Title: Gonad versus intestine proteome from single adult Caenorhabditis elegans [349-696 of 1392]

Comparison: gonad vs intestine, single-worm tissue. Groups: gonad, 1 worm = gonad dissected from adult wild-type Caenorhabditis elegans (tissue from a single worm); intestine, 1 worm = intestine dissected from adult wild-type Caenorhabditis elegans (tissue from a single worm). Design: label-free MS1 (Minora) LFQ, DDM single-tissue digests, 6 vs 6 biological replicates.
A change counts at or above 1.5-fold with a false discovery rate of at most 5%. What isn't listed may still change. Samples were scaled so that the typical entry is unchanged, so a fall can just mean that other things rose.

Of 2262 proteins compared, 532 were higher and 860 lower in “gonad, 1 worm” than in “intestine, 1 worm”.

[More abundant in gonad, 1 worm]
- cgh-1 (ATP-dependent RNA helicase cgh-1)  12×, 6/6 agree
- CELE_W09C5.1 (Ribosome biogenesis protein NSA2 homolog)  12×, 6/6 agree
- byn-1 (Uncharacterized protein byn-1)  12×, 6/6 agree
- CELE_F19B6.1 (Uridine kinase)  12×, 6/6 agree
- rnp-5 (RRM domain-containing protein)  11×, 6/6 agree
- hecd-1 (E3 ubiquitin-protein ligase hecd-1)  11×, 6/6 agree
- C16C10.4 (Probable histone deacetylase complex subunit SAP18)  11×, 6/6 agree
- ife-3 (Eukaryotic translation initiation factor 4E-3)  11×, 6/6 agree
- wago-1 (Argonaute protein wago-1)  11×, 6/6 agree
- rpb-5 (DNA-directed RNA polymerases I, II, and III subunit RPABC1)  11×, 6/6 agree
- B0001.4 (Probable uridine-cytidine kinase)  11×, 6/6 agree
- teg-4 (CPSF_A domain-containing protein)  10×, 6/6 agree
- rae-1 (mRNA export factor rae-1)  10×, 6/6 agree
- hrpk-1 (Heterogeneous nuclear ribonucleoprotein K homolog)  10×, 6/6 agree
- car-1 (Protein LSM14 homolog car-1)  10×, 6/6 agree
- CELE_T08G11.1 (Vacuolar protein sorting-associated protein 13)  10×, 6/6 agree
- glh-4 (ATP-dependent RNA helicase glh-4)  10×, 6/6 agree
- Y48A6B.3 (Putative H/ACA ribonucleoprotein complex subunit 2-like protein)  9.9×, 6/6 agree
- cec-5 (Chromo domain-containing protein)  9.9×, 6/6 agree
- his-3 (Histone H2A)  9.8×, 6/6 agree
- rpoa-49 (RNA POlymerase I (A) subunit)  9.8×, 6/6 agree
- dkc-1 (Putative H/ACA ribonucleoprotein complex subunit 4)  9.5×, 6/6 agree
- ntl-9 (CCR4-NOT transcription complex subunit 9)  9.5×, 6/6 agree
- ddx-10 (ATP-dependent RNA helicase)  9.4×, 6/6 agree
- ddx-15 (Pre-mRNA-splicing factor ATP-dependent RNA helicase ddx-15)  9.3×, 6/6 agree
- zfr-1 (DZF domain-containing protein)  9.2×, 6/6 agree
- rpac-40 (RPOLD domain-containing protein)  9×, 6/6 agree
- ccf-1 (CCR4-NOT transcription complex subunit 7)  9×, 6/6 agree
- rbm-39 (RNA Binding Motif protein homolog)  9×, 6/6 agree
- his-41 (Probable histone H2B 3)  8.9×, 6/6 agree
- snr-2 (Probable small nuclear ribonucleoprotein-associated protein B)  8.9×, 6/6 agree
- puf-12 (Pumilio domain-containing protein 12)  8.8×, 6/6 agree
- cyn-11 (Peptidyl-prolyl cis-trans isomerase 11)  8.8×, 6/6 agree
- rrsr-1 (Ribosome biogenesis regulatory protein homolog)  8.8×, 6/6 agree
- hrpu-2 (Heterogeneous nuclear RibonucleoProtein U)  8.7×, 6/6 agree
- mpk-1 (Mitogen-activated protein kinase mpk-1)  8.7×, 6/6 agree
- sup-46 (SUPpressor)  8.5×, 6/6 agree
- ncbp-1 (Nuclear cap-binding protein subunit 1)  8.5×, 6/6 agree
- ran-2 (Ran GTPase-activating protein 2)  8.4×, 6/6 agree
- upb-1 (CN hydrolase domain-containing protein)  8.3×, 5/5 agree
- him-4 (EGF-like domain-containing protein)  8.2×, 6/6 agree
- nifk-1 (RRM domain-containing protein)  8.2×, 6/6 agree
- czw-1 (Centromere/kinetochore protein zw10 homolog)  8.2×, 6/6 agree
- nola-3 (Putative H/ACA ribonucleoprotein complex subunit 3)  8.1×, 6/6 agree
- ebp-2 (Microtubule End Binding Protein)  8×, 6/6 agree
- nst-1 (Guanine nucleotide-binding protein-like 3 homolog)  8×, 6/6 agree
- eif-2A (Eukaryotic translation initiation factor 2A)  8×, 6/6 agree
- npp-4 (Nuclear Pore complex Protein)  8×, 6/6 agree
- ife-1 (Eukaryotic translation initiation factor 4E-1)  7.9×, 6/6 agree
- mrps-35 (MRP-S28 domain-containing protein)  7.9×, 6/6 agree
- act-2 (Actin-2)  7.9×, 6/6 agree
- nsun-1 (26S rRNA (cytosine-C(5))-methyltransferase nsun-1)  7.8×, 6/6 agree
- pqn-87 (MATH domain-containing protein)  7.8×, 6/6 agree
- F10E9.4 (Uncharacterized protein F10E9.4)  7.7×, 6/6 agree
- htz-1 (Histone H2A.V)  7.7×, 6/6 agree
- npp-9 (Nuclear Pore complex Protein)  7.6×, 6/6 agree
- ZK1127.4 (Protein BCCIP homolog)  7.5×, 6/6 agree
- C49H3.3 (UPF0642 protein YBL028C)  7.4×, 6/6 agree
- ruvb-2 (RuvB-like 2)  7.4×, 6/6 agree
- nog-1 (Nucleolar GTP-binding protein 1)  7.2×, 6/6 agree
- CELE_F10E7.5 (Ribosome assembly factor mrt4)  7.1×, 6/6 agree
- tiar-1 (Cytotoxic granule-associated RNA binding protein tiar-1)  7.1×, 6/6 agree
- lsm-8 (U6 snRNA-associated Sm-like protein LSm8)  7.1×, 6/6 agree
- his-1 (Histone H4)  6.9×, 6/6 agree
- cpf-2 (RRM domain-containing protein)  6.8×, 6/6 agree
- CELE_M142.5 (AD domain-containing protein)  6.8×, 6/6 agree
- mrps-34 (Mitochondrial Ribosomal Protein, Small)  6.7×, 6/6 agree
- mrpl-38 (Mitochondrial Ribosomal Protein, Large)  6.7×, 6/6 agree
- rpb-6 (Probable DNA-directed RNA polymerases I, II, and III subunit RPABC2)  6.7×, 6/6 agree
- mrps-30 (Mitochondrial Ribosomal Protein, Small)  6.7×, 6/6 agree
- imph-1 (IMP Homolog)  6.7×, 6/6 agree
- exos-2 (Exosome complex component RRP4 homolog)  6.6×, 6/6 agree
- mrps-26 (Mitochondrial Ribosomal Protein, Small)  6.6×, 6/6 agree
- lec-2 (Galectin)  6.6×, 6/6 agree
- eel-1 (HECT-type E3 ubiquitin transferase)  6.5×, 5/6 agree
- dao-5 (Nucleolar protein dao-5)  6.5×, 6/6 agree
- F53E10.6 (RRP15-like protein)  6.4×, 6/6 agree
- mrps-25 (Small ribosomal subunit protein mS25)  6.3×, 6/6 agree
- rsl-24D1 (Probable ribosome biogenesis protein RLP24)  6.2×, 6/6 agree
- lev-11 (Tropomyosin isoforms a/b/d/f)  6.1×, 6/6 agree
- vbh-1 (RNA helicase)  6.1×, 6/6 agree
- maph-1.2 (Microtubule-Associated Protein Homolog)  6.1×, 6/6 agree
- CELE_K07A1.10 (Growth arrest and DNA damage-inducible proteins-interacting protein 1)  6×, 6/6 agree
- rbm-3.1 (RRM domain-containing protein)  6×, 6/6 agree
- sbds-1 (Ribosome maturation protein SBDS)  6×, 6/6 agree
- rpa-2 (RPA_C domain-containing protein)  6×, 6/6 agree
- chdp-1 (Calponin homology domain-containing protein)  6×, 6/6 agree
- mrpl-41 (Large ribosomal subunit protein mL41)  6×, 6/6 agree
- nol-56 (Nucleolar protein 56)  5.9×, 6/6 agree
- mrpl-16 (39S ribosomal protein L16, mitochondrial)  5.9×, 6/6 agree
- mrpl-15 (39S ribosomal protein L15, mitochondrial)  5.9×, 6/6 agree
- prp-31 (U4/U6 small nuclear ribonucleoprotein Prp31)  5.9×, 6/6 agree
- fib-1 (rRNA 2'-O-methyltransferase fibrillarin)  5.8×, 6/6 agree
- nol-58 (Nop domain-containing protein)  5.8×, 6/6 agree
- ruvb-1 (RuvB-like 1)  5.8×, 6/6 agree
- prp-19 (Pre-mRNA-processing factor 19)  5.8×, 6/6 agree
- lsm-4 (Probable U6 snRNA-associated Sm-like protein LSm4)  5.7×, 6/6 agree
- CELE_JC8.2 (WD_REPEATS_REGION domain-containing protein)  5.6×, 6/6 agree
- lsm-6 (Sm domain-containing protein)  5.5×, 6/6 agree
- cysl-1 (Cysteine synthase 1)  5.5×, 4/4 agree
- sip-1 (Stress-induced protein 1)  5.5×, 6/6 agree
- C43E11.9 (60S ribosome subunit biogenesis protein NIP7 homolog)  5.5×, 6/6 agree
- Y32H12A.7 (ABC1 domain-containing protein)  5.5×, 3/3 agree
- cdk-1 (Cyclin-dependent kinase 1)  5.4×, 5/5 agree
- cpn-3 (Calponin-homology (CH) domain-containing protein)  5.4×, 6/6 agree
- T24H10.1 (Putative transcription elongation factor S-II)  5.4×, 6/6 agree
- emr-1 (Emerin homolog 1)  5.4×, 6/6 agree
- rsp-8 (RRM domain-containing protein)  5.4×, 6/6 agree
- cid-1 (RNA uridylyltransferase)  5.4×, 6/6 agree
- mrpl-45 (Large ribosomal subunit protein mL45)  5.3×, 6/6 agree
- pud-2.1 (Protein Up-regulated in Daf-2(Gf))  5.3×, 6/6 agree
- mrpl-13 (Mitochondrial Ribosomal Protein, Large)  5.3×, 6/6 agree
- ran-3 (Regulator of chromosome condensation)  5.3×, 6/6 agree
- gtbp-1 (Ras GTPase-activating protein-binding protein gtbp-1)  5.3×, 6/6 agree
- snr-6 (Probable small nuclear ribonucleoprotein E)  5.3×, 6/6 agree
- snu-13 (Small nuclear ribonucleoprotein associated homolog 13)  5.3×, 6/6 agree

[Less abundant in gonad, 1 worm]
- cdr-6 (CaDmium Responsive)  19×, 3/3 agree
- asp-2 (Peptidase A1 domain-containing protein)  18×, 6/6 agree
- nkb-3 (Probable sodium/potassium-transporting ATPase subunit beta-3)  18×, 5/5 agree
- selt-1.1 (Thioredoxin reductase-like selenoprotein T homolog selt-1.1)  18×, 4/4 agree
- asp-1 (Aspartic protease 1)  18×, 6/6 agree
- C14B9.2 (Probable protein disulfide-isomerase A4)  18×, 4/4 agree
- hpo-19 (NADH-cytochrome b5 reductase)  18×, 5/5 agree
- ile-1 (ERGIC-53-like protein)  17×, 6/6 agree
- epg-3 (Ectopic P granules protein 3)  17×, 3/3 agree
- vha-10 (Probable V-type proton ATPase subunit G)  17×, 5/5 agree
- ufl-1 (E3 UFM1-protein ligase 1 homolog)  17×, 5/5 agree
- F07F6.4 (Uncharacterized protein F07F6.4)  17×, 6/6 agree
- art-1 (Probable very-long-chain enoyl-CoA reductase art-1)  16×, 6/6 agree
- asp-6 (Aspartic protease 6)  16×, 6/6 agree
- CELE_R09F10.1 (Papain family cysteine protease)  16×, 2/2 agree
- vha-9 (Probable V-type proton ATPase subunit F)  16×, 5/5 agree
- acdh-1 (Acyl CoA DeHydrogenase)  16×, 6/6 agree
- nucb-1 (NUCleoBindin homolog)  16×, 3/3 agree
- cdkr-3 (CDK5RAP3 protein homolog)  15×, 4/4 agree
- asg-2 (Probable ATP synthase subunit g 2, mitochondrial)  14×, 5/5 agree
- slc-25a18.1 (SLC (SoLute Carrier) homolog)  14×, 4/4 agree
- dhs-28 (SCP2 domain-containing protein)  14×, 6/6 agree
- tmem-120 (TMEM (Human TransMEMbrane protein) homolog)  14×, 3/3 agree
- lys-1 (Lysozyme-like protein 1)  14×, 6/6 agree
- cpr-9 (Pept_C1 domain-containing protein)  14×, 5/5 agree
- CELE_F35E12.10 (CUB_2 domain-containing protein)  14×, 4/4 agree
- trap-2 (Translocon-associated protein subunit beta)  14×, 4/4 agree
- B0272.3 (Probable 3-hydroxyacyl-CoA dehydrogenase B0272.3)  14×, 5/5 agree
- ufbp-1 (DDRGK domain-containing protein 1)  14×, 4/4 agree
- CELE_F32D8.12 (FAD-binding PCMH-type domain-containing protein)  14×, 3/3 agree
- gcsh-1 (Glycine cleavage system H protein)  14×, 3/3 agree
- cest-25 (COesterase domain-containing protein)  14×, 4/4 agree
- hphd-1 (Hydroxyacid-oxoacid transhydrogenase, mitochondrial)  14×, 6/6 agree
- CELE_Y82E9BR.16 (MFS domain-containing protein)  14×, 2/2 agree
- K12H4.7 (Putative serine protease K12H4.7)  13×, 5/5 agree
- rpl-11.2 (Large ribosomal subunit protein uL5B)  13×, 5/5 agree
- abts-1 (Anion exchange protein)  13×, 3/3 agree
- ugt-22 (UDP-glucuronosyltransferase)  13×, 5/5 agree
- gta-1 (Probable 4-aminobutyrate aminotransferase, mitochondrial)  13×, 5/5 agree
- lmtr-2 (Ragulator complex protein LAMTOR2 homolog)  13×, 5/5 agree
- bckd-1A (2-oxoisovalerate dehydrogenase subunit alpha, mitochondrial)  13×, 5/5 agree
- CELE_T21H3.1 (Lipase_3 domain-containing protein)  13×, 5/5 agree
- apm-1 (MHD domain-containing protein)  13×, 2/2 agree
- idhb-1 (Probable isocitrate dehydrogenase [NAD] subunit beta, mitochondrial)  13×, 5/5 agree
- sucl-1 (Succinate--CoA ligase [ADP/GDP-forming] subunit alpha, mitochondrial)  12×, 6/6 agree
- acdh-10 (Probable medium-chain specific acyl-CoA dehydrogenase 10, mitochondrial)  12×, 5/5 agree
- rcs-1 (RING-type domain-containing protein)  12×, 3/3 agree
- cytb-5.1 (Cytochrome b5 heme-binding domain-containing protein)  12×, 4/4 agree
- ZK1320.3 (Uncharacterized protein ZK1320.3)  12×, 3/3 agree
- dhs-3 (Protein dhs-3)  12×, 5/5 agree
- CELE_R12E2.13 (MIR domain-containing protein)  12×, 5/5 agree
- bckd-1b (Transket_pyr domain-containing protein)  12×, 5/5 agree
- CELE_F49E2.5 (Nucleolar protein 16)  12×, 6/6 agree
- dnj-20 (DnaJ homolog dnj-20)  12×, 6/6 agree
- CELE_R148.3 (DUF4476 domain-containing protein)  12×, 5/5 agree
- C35D10.1 (ER membrane protein complex subunit 7 homolog)  12×, 5/5 agree
- let-721 (Electron transfer flavoprotein-ubiquinone oxidoreductase, mitochondrial)  12×, 5/5 agree
- dhod-1 (Dihydroorotate dehydrogenase (quinone), mitochondrial)  11×, 5/5 agree
- rpl-23A.1 (Large ribosomal subunit protein uL23A)  11×, 6/6 agree
- C17H12.8 (CUB_2 domain-containing protein)  11×, 2/2 agree
- ubxn-4 (UBX domain-containing protein 4)  11×, 2/2 agree
- dct-18 (DAF-16/FOXO Controlled, germline Tumor affecting)  11×, 6/6 agree
- ugt-12 (glucuronosyltransferase)  11×, 2/2 agree
- nkat-3 (Aminotran_1_2 domain-containing protein)  11×, 4/4 agree
- ldp-1 (Lipid droplet localized protein)  11×, 6/6 agree
- ctsa-1.2 (Serine carboxypeptidase ctsa-1.2)  10×, 5/5 agree
- pdi-6 (Protein disulfide-isomerase A6 homolog)  10×, 6/6 agree
- C23H5.8 (Reelin domain-containing protein)  10×, 6/6 agree
- vgln-1 (ViGiLN homolog)  10×, 6/6 agree
- dpm-1 (Dolichol-phosphate mannosyltransferase subunit 1)  10×, 5/5 agree
- unc-32 (V-type proton ATPase 116 kDa subunit a 1)  10×, 2/2 agree
- CELE_R31.2 (ANK_REP_REGION domain-containing protein)  10×, 2/2 agree
- acdh-7 (Acyl CoA DeHydrogenase)  10×, 5/5 agree
- nlp-40 (Neuropeptide-like peptides nlp-40)  10×, 4/4 agree
- alh-7 (Aldedh domain-containing protein)  9.9×, 4/4 agree
- uggt-1 (UDP-Glucose Glycoprotein glucosylTransferase)  9.9×, 5/5 agree
- ZK550.6 (Probable phytanoyl-CoA dioxygenase)  9.8×, 2/2 agree
- rab-10 (Ras-related protein Rab-10)  9.8×, 5/5 agree
- algn-5 (dolichyl-phosphate beta-glucosyltransferase)  9.8×, 2/2 agree
- gstk-1 (Glutathione S-transferase kappa 1)  9.7×, 3/3 agree
- paic-1 (Probable multifunctional protein ADE2)  9.6×, 5/5 agree
- ges-1 (Gut esterase 1)  9.6×, 4/4 agree
- C14H10.3 (Pyridoxal-dependent decarboxylase domain-containing protein 1)  9.5×, 5/5 agree
- dyn-1 (Dynamin)  9.4×, 5/5 agree
- praf-3 (PRA1 family protein)  9.3×, 4/4 agree
- asp-3 (Aspartic protease 3)  9.3×, 6/6 agree
- K05C4.2 (Protein jagunal homolog)  9.3×, 4/4 agree
- asp-5 (Peptidase A1 domain-containing protein)  9.3×, 6/6 agree
- ech-4 (ACB domain-containing protein)  9.2×, 6/6 agree
- mmcm-1 (Probable methylmalonyl-CoA mutase, mitochondrial)  9.2×, 5/5 agree
- dsc-4 (Microsomal triglyceride transfer protein homolog)  9.2×, 4/4 agree
- CELE_Y32F6A.5 (Retinoid-inducible serine carboxypeptidase)  9.1×, 4/4 agree
- cpr-4 (Cathepsin B-like cysteine proteinase 4)  9×, 5/5 agree
- snx-1 (PX domain-containing protein)  8.9×, 3/3 agree
- lys-7 (Lysozyme-like protein 7)  8.8×, 5/5 agree
- mboa-6 (Lysophospholipid acyltransferase 5)  8.7×, 4/4 agree
- cpz-2 (cathepsin X)  8.7×, 4/4 agree
- C29H12.2 (TPT domain-containing protein)  8.7×, 3/3 agree
- asb-2 (ATP synthase F(0) complex subunit B2, mitochondrial)  8.7×, 6/6 agree
- ech-6 (Probable enoyl-CoA hydratase, mitochondrial)  8.7×, 6/6 agree
- cpt-2 (Calponin-homology (CH) domain-containing protein)  8.7×, 6/6 agree
- ebp-1 (Microtubule End Binding Protein)  8.6×, 2/2 agree
- CELE_W04G3.5 (Pribosyltran_N domain-containing protein)  8.6×, 5/5 agree
- cah-3 (Putative carbonic anhydrase 3)  8.5×, 4/4 agree
- CELE_ZK1055.7 (Protein F37C4.5)  8.5×, 5/5 agree
- dhgd-1 (FAD-binding PCMH-type domain-containing protein)  8.5×, 5/5 agree
- mpc-1 (Probable mitochondrial pyruvate carrier 1)  8.5×, 6/6 agree
- idh-2 (Isocitrate dehydrogenase)  8.4×, 3/3 agree
- suca-1 (Succinate--CoA ligase [ADP-forming] subunit beta, mitochondrial)  8.4×, 5/5 agree
- acdh-9 (Acyl CoA DeHydrogenase)  8.3×, 4/4 agree
- clec-50 (C-type LECtin)  8.3×, 4/4 agree
- elo-1 (Long chain fatty acid elongase 1)  8.3×, 6/6 agree
- ctl-2 (Peroxisomal catalase 1)  8.3×, 6/6 agree
- twf-2 (TWinFilin actin binding protein homolog)  8.2×, 3/3 agree
- cdr-2 (CaDmium Responsive)  8.2×, 2/2 agree
- CELE_Y55F3AR.2 (Thioredoxin domain-containing protein)  8.2×, 2/2 agree

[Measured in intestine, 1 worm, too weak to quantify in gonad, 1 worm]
- zig-9 (Ig-like domain-containing protein)  6/6 replicates
- CELE_T04F3.4 (EF-hand domain-containing protein)  6/6 replicates
- pgp-9 (p-GlycoProtein related)  6/6 replicates
- CELE_F22E5.1 (Uncharacterized protein)  6/6 replicates
- clec-41 (C-type LECtin)  6/6 replicates
- B0272.4 (Uncharacterized protein B0272.4)  6/6 replicates
- CELE_Y87G2A.2 (Acyl-coenzyme A thioesterase 8)  6/6 replicates
- CELE_Y105C5B.15 (Purple acid phosphatase)  5/6 replicates
- clec-83 (C-type lectin domain-containing protein)  6/6 replicates
- CELE_T28F3.8 (EGF-like domain-containing protein)  6/6 replicates
- CELE_T15B7.1 (Fibrinogen C-terminal domain-containing protein)  6/6 replicates
- slc-36.2 (Aa_trans domain-containing protein)  6/6 replicates
- prx-3 (Peroxisomal assembly protein PEX3)  6/6 replicates
- CELE_F42A10.7 (MD-2-related lipid-recognition domain-containing protein)  6/6 replicates
- mmaa-1 (Methylmalonic aciduria type A homolog, mitochondrial)  6/6 replicates
- scav-4 (SCAVenger receptor (CD36 family) related)  6/6 replicates
- CELE_Y48G8AL.13 (TLC domain-containing protein)  5/6 replicates
- CELE_Y48C3A.3 (Failed axon connections homolog)  6/6 replicates
- CELE_T21C9.6 (Phosphoenolpyruvate synthase)  6/6 replicates
- ech-8 (Enoyl-CoA Hydratase)  6/6 replicates
- asp-12 (Peptidase A1 domain-containing protein)  6/6 replicates
- CELE_Y46D2A.2 (CUB_2 domain-containing protein)  6/6 replicates
- tag-123 (Transmembrane 9 superfamily member)  6/6 replicates
- mboa-3 (Lysophospholipid acyltransferase)  6/6 replicates
- pgp-1 (Multidrug resistance protein pgp-1)  5/6 replicates
- C39H7.4 (MARVEL domain-containing protein)  6/6 replicates
- CELE_T07D3.9 (HotDog ACOT-type domain-containing protein)  6/6 replicates
- lys-2 (Lysozyme-like protein 2)  6/6 replicates
- fpn-1.1 (Solute carrier family 40 member)  6/6 replicates
- hum-8 (Myosin motor domain-containing protein)  6/6 replicates
- clec-84 (C-type lectin domain-containing protein)  6/6 replicates
- CELE_F19C7.2 (Serine protease K12H4.7)  6/6 replicates
- tre-3 (Trehalase)  6/6 replicates
- acox-1.3 (Acyl-coenzyme A oxidase acox-1.3)  5/6 replicates
- CELE_M28.10 (Flo11 domain-containing protein)  6/6 replicates
- pmp-4 (Peroxisomal Membrane Protein related)  6/6 replicates
- ugt-50 (Putative UDP-glucuronosyltransferase ugt-50)  6/6 replicates
- CELE_Y49E10.18 (Lipase_3 domain-containing protein)  6/6 replicates
- gly-4 (Polypeptide N-acetylgalactosaminyltransferase 4)  6/6 replicates
- CELE_F58A6.1 (Delta(3,5)-Delta(2,4)-dienoyl-CoA isomerase, mitochondrial)  6/6 replicates
- ugt-48 (Putative UDP-glucuronosyltransferase ugt-48)  5/6 replicates
- clec-209 (C-type lectin domain-containing protein)  6/6 replicates
- ain-1 (ALG-1 INteracting protein)  5/6 replicates
- B0035.13 (Lipase_3 domain-containing protein)  6/6 replicates
- abhd-3.2 (Protein abhd-3.2)  6/6 replicates
- aman-2 (Alpha-mannosidase)  6/6 replicates
- vem-1 (Protein vem-1)  6/6 replicates
- chpf-1 (Calcineurin-like EF-Hand Protein Family member)  6/6 replicates
- CELE_T10B5.7 (Lipase_3 domain-containing protein)  6/6 replicates
- mogs-1 (Mannosyl-oligosaccharide glucosidase)  6/6 replicates
- prx-12 (Peroxisome assembly protein 12)  5/6 replicates
- ugt-16 (UDP-glucuronosyltransferase)  6/6 replicates
- CELE_T12D8.5 (Secreted protein)  6/6 replicates
- snb-2 (V-SNARE coiled-coil homology domain-containing protein)  6/6 replicates
- drr-1 (MARVEL domain-containing protein)  5/6 replicates
- pho-13 (Intestinal acid PHOsphatase)  5/6 replicates
- lys-6 (LYSozyme)  5/6 replicates
- C01B10.6 (EGF-like domain-containing protein)  6/6 replicates
- CELE_F01F1.15 (DUF3456 domain-containing protein)  6/6 replicates
- acox-3 (Acyl-coenzyme A oxidase acox-3)  5/6 replicates
- CELE_F58G6.7 (Copper transport protein)  6/6 replicates
- CELE_F48D6.4 (28S ribosomal protein S36, mitochondrial)  6/6 replicates
- itr-1 (Inositol 1,4,5-trisphosphate receptor itr-1)  6/6 replicates
- CELE_Y73C8B.3 (AB hydrolase-1 domain-containing protein)  6/6 replicates
- sph-1 (MARVEL domain-containing protein)  6/6 replicates
- ugt-58 (Putative UDP-glucuronosyltransferase ugt-58)  6/6 replicates
- tmem-135 (Transmembrane protein 135 homolog)  6/6 replicates
- kdin-1 (KAP NTPase domain-containing protein)  6/6 replicates
- hex-2 (beta-N-acetylhexosaminidase)  5/6 replicates
- C18H9.6 (Uncharacterized protein C18H9.6)  5/6 replicates
- F33D4.4 (Putative sphingolipid delta(4)-desaturase)  6/6 replicates
- CELE_F07F6.8 (Apolipoprotein L3-like)  6/6 replicates
- CELE_T05E12.6 (CUB_2 domain-containing protein)  6/6 replicates
- aagr-1 (P-type domain-containing protein)  5/6 replicates
- stc-1 (Heat shock 70 kDa protein 13)  6/6 replicates
- C26C6.9 (GOLD domain-containing protein)  6/6 replicates
- lec-11 (Galectin)  6/6 replicates
- lact-3 (Beta-lactamase domain-containing protein)  5/6 replicates
- ctsa-4.1 (Serine carboxypeptidase ctsa-4.1)  5/6 replicates
- dhs-2 (DeHydrogenases, Short chain)  6/6 replicates
- nstp-4 (UDP-N-acetylglucosamine/UDP-N-acetylgalactosamine transporter nstp-4)  6/6 replicates
- C50D2.7 (Probable ADP-dependent glucokinase)  5/6 replicates
- cpt-1 (carnitine O-palmitoyltransferase)  6/6 replicates
- ZK1320.2 (Uncharacterized protein ZK1320.2)  6/6 replicates
- C34H4.2 (CUB_2 domain-containing protein)  6/6 replicates
- atn-1 (Alpha-actinin, sarcomeric)  6/6 replicates
- ptr-21 (SSD domain-containing protein)  6/6 replicates
- coq-1 (COenzyme Q (Ubiquinone) biosynthesis)  5/6 replicates
- C10G8.8 (HABP4_PAI-RBP1 domain-containing protein)  6/6 replicates
- pxmp-4 (PeroXisomal Membrane Protein homolog)  6/6 replicates
- pbo-4 (Na(+)/H(+) exchanger protein 7)  5/6 replicates
- dct-11 (DAF-16/FOXO Controlled, germline Tumor affecting)  6/6 replicates
- obr-1 (Oxysterol-binding protein)  6/6 replicates
- slc-17.6 (MFS domain-containing protein)  6/6 replicates
- C15H9.4 (Transmembrane and coiled-coil domains protein 2)  6/6 replicates
- sur-7 (SUppressor of activated let-60 Ras)  5/6 replicates
- lmp-2 (LAMP (Lysosome-associated membrane protein) homolog)  6/6 replicates
- ndg-4 (NRF domain-containing protein)  6/6 replicates
- tmem-189 (Lipid_desat domain-containing protein)  5/6 replicates
- fath-1 (Fatty acid 2-hydroxylase)  6/6 replicates
- CELE_W02B12.1 (Lipase_GDSL domain-containing protein)  5/6 replicates
- gcp-2.1 (Glutamate carboxypeptidase 2 homolog)  6/6 replicates
- tpst-1 (Protein-tyrosine sulfotransferase A)  6/6 replicates
- fmo-5 (Flavin-containing monooxygenase)  5/6 replicates
- sqst-2 (ZZ-type domain-containing protein)  5/6 replicates
- CELE_T04B8.5 (Solute carrier family 12 member 9)  6/6 replicates
- mct-3 (MFS domain-containing protein)  6/6 replicates
- C53D5.5 (Gamma-glutamyltranspeptidase 1)  5/6 replicates
- kin-1 (cAMP-dependent protein kinase catalytic subunit)  6/6 replicates
- thn-2 (THaumatiN family)  6/6 replicates
- cdf-2 (Cation Diffusion Facilitator family)  5/6 replicates
- aat-6 (Amino acid transporter protein 6)  5/6 replicates
- bca-1 (Beta carbonic anhydrase 1)  6/6 replicates
- mrp-3 (Uncharacterized protein)  5/6 replicates
- cec-1 (Chromo domain-containing protein cec-1)  5/6 replicates
- C35A11.4 (MFS domain-containing protein)  6/6 replicates